Title: Thiamine diphosphate

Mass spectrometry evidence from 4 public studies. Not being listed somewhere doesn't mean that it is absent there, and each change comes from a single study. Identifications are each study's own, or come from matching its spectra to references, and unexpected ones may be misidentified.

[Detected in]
- multiple myeloma cells (Homo sapiens); 1 study
- glioblastoma cells (Homo sapiens); 1 study
- microglia (Mus musculus); 1 study
- T cells (Mus musculus); 1 study